**rplW (Large ribosomal subunit protein uL23), Pseudomonas aeruginosa [Q9HWD7]**

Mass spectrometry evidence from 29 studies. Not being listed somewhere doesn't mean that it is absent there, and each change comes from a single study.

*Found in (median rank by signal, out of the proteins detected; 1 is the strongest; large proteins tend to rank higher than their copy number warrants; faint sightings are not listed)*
- cultured cells (Pseudomonas aeruginosa with Pseudomonas phage phiKZ) [no. 32 of 3000 (2 studies, 25 to 40)]
- intracellular in epithelial cells (Pseudomonas aeruginosa with Homo sapiens) [no. 93 of 4200 (1 study)]
- cultured cells (Pseudomonas aeruginosa with Pseudomonas phage WCHPA-P1) [no. 110 of 3400 (1 study)]
- cultured cells [no. 180 of 2500 (20 studies, middle half 110 to 300)]

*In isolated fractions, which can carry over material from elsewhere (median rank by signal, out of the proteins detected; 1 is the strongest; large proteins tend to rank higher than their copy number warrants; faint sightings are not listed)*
- cultured cells, soluble fraction [no. 44 of 2200 (1 study)]
- cultured cells, membranes [no. 60 of 2000 (2 studies, 55 to 64)]
- cultured cells, extracellular vesicles [no. 130 of 1500 (2 studies, 29 to 230)]
- cultured cells, polyphosphate granule-enriched pellet [no. 200 of 720 (1 study)]

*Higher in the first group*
- SsoPox W263I lactonase vs inactive SsoPox 5A8 [Pseudomonas aeruginosa PA14 cultures]: 2.6x (n=4)
- SsoPox W263I plus GcL lactonases vs inactive SsoPox 5A8 [Pseudomonas aeruginosa PA14 cultures]: 2.4x (n=4)
- oxaborole-resistant mutant 10 vs wild type [Pseudomonas aeruginosa cultured in LB medium to early stationary phase]: 1.7x (n=4)
- oxaborole-resistant mutant 11 vs wild type [Pseudomonas aeruginosa cultured in LB medium to early stationary phase]: 1.8x (n=4)
- nutrient-replete growth vs 48 h nitrogen starvation [Pseudomonas aeruginosa UCBPP-PA14 cells in MOPS minimal medium]: 3.8x (n=4)

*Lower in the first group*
- 6 h vs 1 h of growth [Pseudomonas aeruginosa PA14 liquid cultures]: 5.4x (n=4)
- 10 h vs 1 h of growth [Pseudomonas aeruginosa PA14 liquid cultures]: 4.2x (n=4)

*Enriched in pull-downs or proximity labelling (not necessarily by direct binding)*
- heme probe IW02 vs DMSO [probe-labelled, biotin-enriched proteins from Pseudomonas aeruginosa PAO1 cells]: 2.5x (n=4)